Escherichia coli ATP-dependent RNA helicase RhlB (rhlB) [P0A8J8]

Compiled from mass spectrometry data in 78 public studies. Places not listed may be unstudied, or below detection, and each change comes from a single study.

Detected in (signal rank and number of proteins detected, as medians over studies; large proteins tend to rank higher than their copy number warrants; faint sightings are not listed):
cultured cells (Escherichia coli with Piromyces finnis) — rank 290 of 1600 (1 study)
cultured cells (Escherichia coli with Escherichia virus T7) — rank 400 of 2700 (1 study)
cultured cells (Escherichia coli with Escherichia phage hildybeyeler) — rank 440 of 2400 (1 study)
biofilm — rank 430 of 2100 (2 studies, 400 to 450)
cultured cells — rank 420 of 1700 (65 studies, middle half 340 to 520)
adhered cells — rank 340 of 1000 (1 study)
cultured cells (Escherichia coli with Eggerthella lenta) — rank 450 of 1300 (1 study)
SNU-C5 cells (Homo sapiens with Escherichia coli) — rank 5000 of 9100 (1 study)

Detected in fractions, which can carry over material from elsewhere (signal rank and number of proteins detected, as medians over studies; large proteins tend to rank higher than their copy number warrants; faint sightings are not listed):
cultured cells, membrane vesicles, gradient fraction 2 — rank 22 of 760 (1 study)
cultured cells, membrane vesicles, gradient fraction 3 — rank 67 of 1600 (1 study)
cultured cells, membrane vesicles, gradient fraction 8 — rank 120 of 2000 (1 study)
cultured cells, membrane vesicles, gradient fraction 11 — rank 120 of 1900 (1 study)
cultured cells, membrane vesicles — rank 120 of 1500 (1 study)
cultured cells, membrane vesicles, gradient fraction 7 — rank 140 of 2000 (1 study)
cultured cells, 40S particles — rank 100 of 1000 (1 study)
cultured cells, membrane vesicles, gradient fraction 4 — rank 160 of 2000 (1 study)
cultured cells, membrane vesicles, gradient fraction 6 — rank 190 of 2000 (1 study)
cultured cells, membrane vesicles, gradient fraction 5 — rank 190 of 2000 (1 study)
cultured cells, ribosomes — rank 130 of 660 (1 study)
cultured cells, OOPS interphase — rank 170 of 1100 (1 study)
cultured cells, membranes — rank 250 of 1600 (2 studies, 120 to 370)
cultured cells, insoluble fraction — rank 270 of 1500 (2 studies, 210 to 330)
cultured cells, soluble high molecular weight fraction — rank 380 of 1800 (1 study)
cultured cells, protein aggregates — rank 700 of 2400 (1 study)

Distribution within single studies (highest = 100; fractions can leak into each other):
fractions of cultured cells: membrane vesicles, gradient fraction 2 100, membrane vesicles, gradient fraction 3 59, membrane vesicles, gradient fraction 8 36, membranes 34, down to membrane vesicles, gradient fraction 6 26
fractions of cultured cells: Tris/SDS-soluble fraction 100, Tris-soluble fraction 20, Tris/Triton X-100-soluble fraction 15

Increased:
Escherichia coli K-12 cells growing in LB; 90 min outgrowth vs stationary phase (0 min): 1.6× (n=2)
OOPS interphase (protein-RNA adducts) from UV-cross-linked Escherichia coli K-12 DH5α cells grown in M9LB medium; early stationary phase vs exponential phase: 1.5× (n=3)
Escherichia coli K-12 MG1655 cultures; 5x rnpA49 amplification vs rnpA49 parent, both at 30 C: 1.5× (n=2)
Escherichia coli K-12 MG1655 cultures; 5x rnpA49 amplification vs rnpA49 parent, both at 40 C: 1.4× (n=2)
human SNU-C5 colorectal cancer cells; EPEC-0 infection (2 h) vs uninfected: 4.4× (n=2)
human SNU-C5 colorectal cancer cells; EPEC-1 TirAA infection (2 h) vs uninfected: 22× (n=2)

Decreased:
Escherichia coli K-12 MG1655 cells grown in Gutnick minimal medium and nitrogen-starved for 24 h; hfq deletion vs wild type: 1.5× (n=3)

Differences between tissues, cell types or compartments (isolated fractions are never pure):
Escherichia coli K-12 MG1655 cells grown in LB to early stationary phase; Tris/SDS-soluble fraction vs Tris-soluble fraction: 4.9× higher (n=3)